== Mus musculus Scrn2 (Secernin-2) [Q8VCA8] ==

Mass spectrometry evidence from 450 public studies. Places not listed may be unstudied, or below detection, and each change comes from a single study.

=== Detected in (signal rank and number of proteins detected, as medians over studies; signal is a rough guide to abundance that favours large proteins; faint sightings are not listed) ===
- nucleus pulposus; no. 760 of 4300 (1 study)
- kidney; no. 830 of 4800 (28 studies, middle half 630 to 1100)
- lens fiber cells; no. 620 of 2300 (1 study)
- rectus femoris muscle; no. 670 of 2700 (1 study)
- triceps brachii muscle; no. 650 of 2000 (1 study)
- pancreas; no. 1200 of 7000 (3 studies, 1100 to 1300)
- glomeruli; no. 1500 of 9700 (1 study)
- iKras PDAC cells; no. 1100 of 5100 (1 study)
- liver; no. 1100 of 4800 (88 studies, middle half 860 to 1300)
- glomerulus; no. 1200 of 5100 (4 studies, 660 to 2800)
- right ventricle; no. 1200 of 4800 (4 studies, 950 to 1500)
- cortical thymic epithelial cells; no. 980 of 2900 (1 study)
- kidney cortex; no. 770 of 1700 (2 studies, 400 to 1100)
- kidney glomerulus; no. 1700 of 8800 (1 study)
- testis; no. 1400 of 5500 (8 studies, middle half 990 to 1700)
- heart infarct border zone; no. 1000 of 2900 (1 study)
- right atrium; no. 1400 of 5500 (2 studies)
- left ventricle; no. 1300 of 4700 (6 studies, 950 to 1600)
- left atrium; no. 1400 of 5300 (2 studies, 1400 to 1500)
- kidney (Mus musculus with Mouse kidney parvovirus); no. 900 of 2100 (1 study)
- soleus muscle; no. 1300 of 4500 (6 studies, 930 to 2100)
- ileum; no. 1600 of 6100 (1 study)
- small intestine; no. 1600 of 6000 (2 studies, 1400 to 1800)
- kidney tubules; no. 1600 of 6100 (2 studies, 1600 to 1700)
- neural retina; no. 1700 of 6200 (2 studies, 1500 to 1900)
- podocytes; no. 1600 of 5500 (2 studies, 830 to 2300)
- jejunum; no. 1600 of 5400 (3 studies, 1400 to 2000)
- gastrocnemius muscle; no. 1300 of 3400 (5 studies, 630 to 1400)
- activated CD4+ T cells; no. 1500 of 4600 (2 studies, 1300 to 1700)
- skeletal muscle; no. 1400 of 3800 (9 studies, middle half 1200 to 1500)
- proximal colon; no. 1800 of 5900 (1 study)
- urine; no. 1000 of 2000 (1 study)
- diaphragm; no. 1800 of 6100 (1 study)
- cortical cultures; no. 1500 of 4200 (1 study)
- retina; no. 1400 of 3800 (12 studies, middle half 1300 to 1600)
- primary hepatocytes; no. 1700 of 4900 (2 studies, 1100 to 2200)
- reticulocytes; no. 1200 of 2500 (1 study)
- C2C12 myoblasts; no. 1000 of 1700 (1 study)
- midbrain; no. 1800 of 5100 (1 study)
- distal colon; no. 1900 of 6000 (1 study)
- aorta; no. 1800 of 4800 (1 study)
- spermatocytes; no. 2100 of 7000 (1 study)
- hematopoietic stem cells; no. 1800 of 5100 (2 studies, 520 to 3100)
- quadriceps muscle; no. 1400 of 3100 (3 studies, 600 to 1800)
- thymus; no. 2300 of 7800 (3 studies, 1900 to 2500)
- brain endothelial cells; no. 1800 of 4900 (4 studies, 1100 to 2800)
- cecum; no. 1700 of 4200 (1 study)
- lacrimal gland; no. 1000 of 1500 (1 study)
- ovary; no. 2200 of 6900 (2 studies, 1900 to 2500)
- abscess interface (Mus musculus with Staphylococcus aureus); no. 1300 of 2200 (1 study)
- LM3 cells; no. 2100 of 5800 (1 study)
- pancreatic epithelial cells; no. 2000 of 5400 (1 study)
- heart; no. 1800 of 4300 (24 studies, middle half 1300 to 2100)
- marginal zone B cells; no. 1900 of 4900 (1 study)
- splenic marginal zone B cells; no. 1900 of 4900 (1 study)
- thoracic aorta; no. 2500 of 7900 (1 study)
- cortical cultures (Mus musculus with Human alphaherpesvirus 1); no. 1800 of 4100 (1 study)
- retinal progenitor cells; no. 2000 of 4700 (1 study)
- oocytes; no. 1800 of 3600 (2 studies, 1300 to 2200)
- oocytes and preimplantation embryos; no. 1500 of 2600 (1 study)
- AML12 cells; no. 1900 of 4100 (3 studies, 1600 to 3000)
- sciatic nerve; no. 2400 of 6400 (5 studies, 1800 to 2600)
- brown adipose tissue; no. 2100 of 4700 (8 studies, middle half 1800 to 2200)
- intestine; no. 2600 of 7600 (3 studies, 920 to 4500)
- B cells; no. 2300 of 6000 (3 studies, 2100 to 3800)
- large intestine; no. 2600 of 7300 (1 study)
- lung; no. 2400 of 6300 (14 studies, middle half 2000 to 3000)
- small intestine epithelium; no. 2000 of 4200 (2 studies, 1800 to 2200)
- AML cells; no. 2300 of 5600 (1 study)
- pancreatic islets; no. 2600 of 7200 (4 studies, 2300 to 3300)
- lens; no. 1700 of 3100 (2 studies, 1600 to 1900)
- tibialis anterior muscle; no. 1600 of 2500 (2 studies, 1000 to 2100)
- muscle; no. 1900 of 3500 (2 studies, 1300 to 2400)
- neocortex; no. 2300 of 5100 (1 study)
- forebrain; no. 2800 of 7600 (1 study)
- blood progenitor cells; no. 2900 of 8300 (1 study)
- kidney abscess (Mus musculus with Staphylococcus aureus); no. 1500 of 2100 (1 study)
- alveolar type 2 cells; no. 2000 of 3700 (1 study)
- heart left ventricle; no. 2200 of 4600 (4 studies, 1300 to 3000)
- epididymal white adipose tissue; no. 2500 of 5900 (2 studies, 2100 to 2900)
- hepatocytes; no. 2100 of 3900 (5 studies, 550 to 4200)
- spleen; no. 2900 of 7800 (8 studies, middle half 2800 to 3400)
- reprogrammed hepatocytes; no. 2000 of 3800 (1 study)
- posterior presomitic mesoderm; no. 2800 of 7400 (1 study)
- cortex; no. 2700 of 6700 (1 study)
- cerebrospinal fluid; no. 1800 of 2800 (1 study)
- neuroblastoma tumor; no. 3100 of 8200 (2 studies, 2700 to 3500)
- fetal liver HSPCs; no. 2100 of 3800 (1 study)
- anterior presomitic mesoderm; no. 3000 of 7500 (1 study)
- colon; no. 2400 of 4800 (7 studies, 1700 to 4300)
- small cell lung cancer cells; no. 2600 of 5700 (1 study)
- Ba/F3 cells; no. 2500 of 5300 (2 studies, 2100 to 3000)
- Neuro-2a cells; no. 3000 of 7200 (2 studies, 1400 to 4500)
- subcutaneous adipose tissue; no. 3300 of 8700 (1 study)
- thalamus; no. 3300 of 8800 (1 study)
- spleen B cells; no. 2700 of 5900 (2 studies, 2300 to 3200)
- full-grown oocytes; no. 2100 of 3400 (1 study)
- pericytes; no. 2500 of 5000 (1 study)
- adipose tissue; no. 2900 of 6500 (1 study)
- submandibular gland; no. 2200 of 3900 (1 study)
- activated B cells; no. 3200 of 7800 (2 studies, 3100 to 3200)
- gastruloids; no. 2700 of 5500 (1 study)
- visceral adipose tissue; no. 3400 of 8700 (1 study)
- spleen T cells; no. 2100 of 3300 (1 study)
- cerebral cortex; no. 3100 of 6900 (4 studies, 1400 to 4600)
- pelvis; no. 2900 of 6100 (1 study)
- late 2-cell embryo; no. 2700 of 5200 (2 studies, 2200 to 3300)
- naive CD4+ T cells; no. 2400 of 4200 (2 studies, 2300 to 2600)
- preMegE bone marrow progenitors; no. 2500 of 4200 (1 study)
- naive CD8+ T cells; no. 2500 of 4300 (1 study)
- primary myoblasts; no. 2900 of 6000 (1 study)
- femur; no. 3000 of 6200 (1 study)
- subcutaneous white adipose tissue; no. 3200 of 7100 (2 studies, 3100 to 3300)
- mIMCD-3 cells; no. 2700 of 5100 (2 studies, 2100 to 3400)
- C2C12 myotubes; no. 2300 of 3600 (1 study)
- bEnd.3 cells; no. 2800 of 5300 (2 studies, 2700 to 2900)
- bone marrow neutrophils; no. 2500 of 4200 (1 study)
- intestinal organoids; no. 2800 of 5300 (2 studies, 2800 to 2900)
- sublingual gland; no. 2400 of 3900 (1 study)
- lung neutrophils; no. 2500 of 4200 (1 study)
- lung tumor; no. 2900 of 5500 (1 study)
- somites; no. 3400 of 7500 (1 study)
- embryonic cerebral cortex; no. 3100 of 6200 (2 studies, 2100 to 4000)
- liver sinusoidal endothelial cells; no. 3200 of 6500 (1 study)
- forearm bone; no. 3200 of 6400 (1 study)
- hypothalamus; no. 3200 of 6300 (5 studies, 2600 to 4300)
- frontal cortex; no. 2600 of 4200 (1 study)
- cerebellum; no. 3200 of 6500 (4 studies, 2400 to 4500)
- hippocampus; no. 3200 of 6300 (12 studies, middle half 3100 to 4100)
- γδT17 cells; no. 3200 of 6100 (1 study)
- sperm; no. 2800 of 4600 (2 studies, 2700 to 2800)
- cancer-associated fibroblasts; no. 3000 of 5500 (1 study)
- lineage-negative bone marrow cells; no. 2600 of 4000 (1 study)
- striatum; no. 3000 of 5400 (4 studies, 2200 to 6100)
- embryonic fibroblasts; no. 3300 of 6600 (16 studies, middle half 2500 to 4300)
- CD4+ T cells; no. 3500 of 7100 (7 studies, 2900 to 3900)
- spermatogonia; no. 3500 of 7300 (1 study)
- gonadal adipose tissue; no. 3300 of 6400 (1 study)
- late 1-cell embryo; no. 3000 of 5200 (2 studies, 2800 to 3200)
- NSC-34 cells; no. 3300 of 6300 (1 study)
- cortical neurons; no. 3200 of 5900 (2 studies, 2900 to 3500)
- calvarial osteoblasts; no. 2900 of 4800 (1 study)
- MII oocytes; no. 3100 of 5200 (2 studies, 2900 to 3200)
- cortico-hippocampal neurons; no. 2600 of 3800 (1 study)
- astrocytes; no. 3500 of 6800 (2 studies, 2300 to 4800)
- stomach; no. 3800 of 7700 (3 studies, 3300 to 3800)
- morula; no. 2800 of 4300 (2 studies, 2300 to 3400)
- cortical astrocytes; no. 3500 of 6500 (1 study)
- BV-2 cells; no. 3700 of 7100 (2 studies, 3200 to 4200)
- MH22a cells; no. 3500 of 6300 (1 study)
- embryo head; no. 3800 of 7400 (1 study)
- spinal cord stem cell cultures; no. 3100 of 4900 (1 study)
- round spermatids; no. 3500 of 6100 (2 studies, 3200 to 3800)
- Th2 cells; no. 3800 of 7200 (2 studies, 3500 to 4100)
- microglia; no. 3600 of 6700 (6 studies, 1900 to 4400)
- lung fibroblasts; no. 3800 of 7100 (1 study)
- immortalized bone marrow-derived macrophages; no. 3200 of 5100 (1 study)
- preCFU-E bone marrow progenitors; no. 3000 of 4400 (1 study)
- cardiac outflow tract; no. 3600 of 6200 (1 study)
- pancreatic cancer cells; no. 3800 of 7100 (1 study)
- cytotoxic T cells; no. 3700 of 6700 (4 studies, 2400 to 3900)
- Hepa 1-6 cells; no. 4000 of 7800 (1 study)
- muscle stem cells; no. 3500 of 5800 (2 studies, 3300 to 3700)
- brain; no. 3800 of 6600 (17 studies, middle half 2700 to 4200)
- dorsal root ganglion; no. 4400 of 8800 (2 studies, 4100 to 4600)
- immortalized macrophages; no. 3300 of 4900 (1 study)
- CD8+ T cells; no. 3900 of 6900 (9 studies, middle half 3500 to 4200)
- peritoneal mast cells; no. 3200 of 4700 (1 study)
- embryonic stem cells; no. 3600 of 5700 (11 studies, middle half 3300 to 3900)
- bone marrow; no. 4100 of 7600 (2 studies)
- skin fibroblasts; no. 3500 of 5400 (1 study)
- fibroblasts; no. 4200 of 7900 (1 study)
- N9 microglia; no. 3800 of 6300 (1 study)
- hematopoietic progenitor cells; no. 3900 of 6600 (1 study)
- activated splenocytes; no. 3400 of 5000 (1 study)
- MutuDC cells; no. 3900 of 6400 (1 study)
- paw skin; no. 4100 of 6900 (2 studies, 3800 to 4400)
- head; no. 3700 of 5800 (1 study)
- intestinal epithelial cells; no. 4200 of 7300 (1 study)
- splenic red pulp macrophages; no. 4000 of 6400 (1 study)
- T cells; no. 4100 of 6800 (2 studies, 3500 to 4800)
- C2C12 cells; no. 4300 of 7200 (1 study)
- hepatoma cells; no. 4800 of 8600 (1 study)
- spinal cord macrophages; no. 4800 of 8400 (1 study)
- colon epithelial cells; no. 4700 of 7300 (2 studies, 4600 to 4700)
- NIH-3T3 cells; no. 4600 of 6800 (1 study)
- MIN6 cells; no. 5200 of 8300 (1 study)
- mammary xenograft tumor (Homo sapiens with Mus musculus); no. 5200 of 8100 (1 study)
- bone marrow-derived macrophages; no. 5200 of 7800 (1 study)

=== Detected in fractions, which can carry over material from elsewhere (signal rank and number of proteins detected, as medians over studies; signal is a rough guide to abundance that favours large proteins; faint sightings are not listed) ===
- liver, cytoplasm; no. 700 of 6600 (1 study)
- kidney, extracted fraction; no. 680 of 2300 (1 study)
- liver, post-nuclear supernatant; no. 1000 of 3800 (1 study)
- liver, membranes; no. 1000 of 3500 (1 study)
- heart, membranes; no. 1300 of 4900 (1 study)
- heart left ventricle, soluble fraction; no. 1500 of 5500 (1 study)
- bone marrow, cytoplasm; no. 2400 of 8000 (1 study)
- brain microvessels, microvascular fragments; no. 2600 of 9100 (1 study)

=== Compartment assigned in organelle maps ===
- cytoplasm; liver

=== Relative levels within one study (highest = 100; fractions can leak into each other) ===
- podocytes 100, glomerular endothelial cells 8, mesangial cells 5
- kidney 100, liver 76, brain 34
- kidney 100, thymus 15, spleen 15
- microglia 100, BV-2 cells 62, cultured microglia 23
- kidney 100, liver 75, brain 23
- kidney 100, skeletal muscle 29, liver 21, heart 19, down to spleen 3
- sciatic nerve 100, dorsal spinal cord 49, dorsal root ganglion 32, paw skin 26
- fractions of neural stem cells: cytosol 100, whole 42, nucleus 2
- fractions of 4T1 cells: large extracellular vesicles 100, small extracellular vesicles 65, 2800 g pellet 64, blebbisomes 30

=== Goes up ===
- trametinib plus nintedanib (3 days) vs untreated, in secreted proteins in concentrated culture supernatant of mouse 9091 pancreatic cancer cells: 2.1x (n=3)
- trametinib plus nintedanib (7 days) vs untreated, in secreted proteins in concentrated culture supernatant of mouse 9091 pancreatic cancer cells: 2.3x (n=3)
- mTOR inhibitor (2 days) vs normal E4.5, in single pre-implantation mouse embryos: 2.1x (n=5)
- day 3 vs day 0 of reprogramming, CYLD-deficient, in mouse embryonic fibroblasts and early iPSC colonies during reprogramming with Yamanaka factors: 1.6x (n=3)
- CHIR99021 only (PD0325901 withdrawn) for 1 day vs 2iL, in mouse E14Tg2a embryonic stem cells: 1.5x (n=3)
- PD0325901 only (CHIR99021 withdrawn) for 3 days vs 2iL, in mouse E14Tg2a embryonic stem cells: 1.7x (n=3)
- Bud23 knockout (Mck-Cre) vs Cre-negative littermate control, in hearts of 26-day-old Bud23 fl/fl mice: quantified only in Bud23 knockout (n=3)
- differentiated enterocyte-like state (Wnt inhibition with IWP-2) vs crypt-like state (Wnt stimulation with CHIR99021), in mini-gut organoids grown from mouse Lgr5+ intestinal stem cells in Matrigel: 2.7x (n=3)
- differentiated (Wnt inhibition, IWP-2) vs crypt-like (Wnt stimulation, CHIR99021), in mini-gut organoids grown in Matrigel from mouse Lgr5+ intestinal stem cells: 2.7x (n=3)
- Foxn1 overexpression vs GFP control, both in normoxia, in cultured mouse keratinocytes co-cultured with dermal fibroblasts: 4.5x
- Foxn1 overexpression vs GFP control, both in hypoxia, in cultured mouse keratinocytes co-cultured with dermal fibroblasts: 3x
- 4 weeks vs 1 week of age, in kidney of C57BL/6J mice: 2.6x (n=10)
- postnatal day 30 vs postnatal day 1, wild type, in whole lenses of postnatal day 30 C57BL/6J mice vs whole lenses of postnatal day 1 C57BL/6J mice: 1.5x (n=3)
- NPLC0393 vs no NPLC0393, both with CCl4, in liver of male C57BL/6 mice: 1.4x (n=3)
- 4 weeks vs 1 week of age, in liver of C57BL/6J mice: 1.6x (n=10)
- postnatal day 5 vs day 2, in oocytes isolated from mouse ovaries: 11x (n=6)
- postnatal day 10 vs day 5, in oocytes isolated from mouse ovaries: 2.6x (n=6)
- IFN-γ and LPS (24 h) vs untreated, in mouse RAW264.7 macrophage cell line: 3.9x (n=3, technical repeats)
- Psmb7 knockout vs ROSA control knockout, both stimulated with LPS, in RAW264.7-Dox-Cas9 mouse macrophage cells with Cas9 induced by doxycycline: 2x (n=3)

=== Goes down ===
- LPS + IL-4 stimulation vs naive, in primary B cells from mouse lymph nodes, activated in culture: 1.5x (n=3)
- TLR9 ligand added vs none, in wild-type B cells stimulated with anti-IgM and anti-CD40, in splenic CD23+ B cells from mice, purified and stimulated in vitro: 1.4x (n=4)
- TLR9 ligand added vs none, in Rock1 knockout B cells stimulated with anti-IgM and anti-CD40, in splenic CD23+ B cells from mice, purified and stimulated in vitro: 1.4x (n=4)
- anti-CD40 + IL-4 (40 h) vs naive, in B cells purified from lymph nodes of adult C57BL/6 mice: 1.6x (n=3)
- anti-IgM (40 h) vs naive, in B cells purified from lymph nodes of adult C57BL/6 mice: 1.6x (n=3)
- anti-IgM + anti-CD40 (40 h) vs naive, in B cells purified from lymph nodes of adult C57BL/6 mice: 1.7x (n=3)
- anti-IgM + anti-CD40 + IL-4 (40 h) vs naive, in B cells purified from lymph nodes of adult C57BL/6 mice: 1.7x (n=3)
- anti-IgM + IL-4 (40 h) vs naive, in B cells purified from lymph nodes of adult C57BL/6 mice: 1.5x (n=3)
- CD3/CD28 activation for 24 h vs non-stimulated, empty vector, in primary CD4+ T cells from mice transduced with an empty vector: 1.5x (n=4)
- CD3/CD28 stimulation for 48 h vs not stimulated, Foxk1 knockout, in CD8+ T cells from wild-type mice: 1.6x (n=4)
- CYLD-deficient vs wild-type, day 3 of reprogramming, in mouse embryonic fibroblasts and early iPSC colonies during reprogramming with Yamanaka factors: 2.4x (n=3)
- CYLD-deficient vs wild-type, day 4 of reprogramming, in mouse embryonic fibroblasts and early iPSC colonies during reprogramming with Yamanaka factors: 2.6x (n=3)
- 48 h of epiblast-like cell induction vs untreated, in mouse embryonic stem cells (E14TG2a) differentiated towards epiblast-like cells: 1.8x (n=4)
- COX10 knockout vs wild type, in gastrocnemius muscle of adult male mice: 1.9x (n=3)
- Rbm20 R636Q knock-in vs wild type, in NP-40 soluble fraction of left ventricles of 14-17 week old mice: 1.3x (n=6)
- wild-type Citrobacter rodentium infection vs uninfected, in intestinal epithelial cells isolated from the colon of mice: 2x (n=2)
- unilateral ureteral obstruction vs sham operation, in kidney of adult mice: 7.3x (n=5)
- Pkd1nl/nl vs wild type, in extracted fraction of kidneys from mice: 3.3x (n=4)
- hepatocyte-specific HyD-LIR-Venus expression (Alb-Cre) vs HyD-LIR flox/flox control without Cre, in livers of 5-week-old HyD-LIR flox/flox mice: 1.9x
- CCl4 vs olive oil control, in liver of male C57BL/6 mice: 1.5x (n=3)
- hepatocyte Tsc1 knockout with RagA GTP vs wild type, in livers of adult female mice after 24 h fasting: 1.6x (n=4)
- advanced NASH (fibrotic) vs normal, in liver of mice: 1.7x (n=8)
- liver-specific Lonp1 knockout vs wild type, in liver of mice: 1.8x (n=3)
- 4T1 tumor-bearing sham-irradiated vs non-tumor-bearing control, in lungs of adult female Balb/c mice: quantified only in healthy control (n=4)
- IgE and IL-33 vs untreated, in cultured primary mouse mast cells: 1.8x (n=4)
- IL-4 and IL-33 vs untreated, in cultured primary mouse mast cells: 2.2x (n=4)
- IgE, IL-4 and IL-33 vs untreated, in cultured primary mouse mast cells: 1.9x (n=4)
- low arginine vs normal arginine medium, both with GCN2iB, in mouse MBEC4 brain microvascular endothelial cells: 1.5x (n=3)
- APP NL-G-F knock-in vs wild type, 12 months old, in CD11b-positive microglia isolated from cerebrum of mice: 1.6x (n=3)
- Mettl9 knockout vs wild type, in neural stem cells differentiated in culture from mouse E14 embryonic stem cells: 1.7x (n=3)
- postnatal day 15 vs day 10, in oocytes isolated from mouse ovaries: 1.8x (n=6)
- LPS vs untreated, in ROSA control knockout cells, in RAW264.7-Dox-Cas9 mouse macrophage cells with Cas9 induced by doxycycline: 3.1x (n=3)
- Pkp2 conditional knockout vs control, in right ventricle of mice: 1.5x (n=5)
- zygotene vs leptotene spermatocytes, in sorted male germ cells from mouse testis: 1.7x (n=3)

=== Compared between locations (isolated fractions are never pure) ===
- isolated brain endothelial cells vs full brain tissue, in Mus musculus: 1.9x higher (n=4)
- dorsal spinal cord vs dorsal root ganglia, in Mus musculus: 1.5x higher (n=6)
- kidney vs brain, in Mus musculus: 2.9x higher (n=2)
- kidney vs brain, in Mus musculus: 4.2x higher (n=2)
- kidney vs liver, ZT7, in Mus musculus nuclear extract: 2.1x higher (n=3)
- lobule layer 8 vs lobule layer 1, in hepatocytes sorted by CD73 and E-cadherin from mouse liver: 1.5x higher (n=5)
- liver vs brain, in Mus musculus: 2.2x higher (n=2)
- liver vs brain, in Mus musculus: 3.2x higher (n=2)
- lung vs kidney, in Mus musculus: quantified only in kidney (n=3)
- lung vs liver, ZT7, in Mus musculus nuclear extract: 2.8x higher (n=3)
- lung vs liver, ZT10, in Mus musculus nuclear extract: 4.4x lower (n=3)
- nucleus vs whole cell input, in mouse neural stem cells: 18x lower (n=4)
- nucleus vs cytosol, in mouse neural stem cells: 42x lower (n=4)
- pDC vs cDC1, in Mus musculus: 2.5x higher (n=4)
- podocytes vs endothelial cells, in Mus musculus: 8.4x higher (n=5)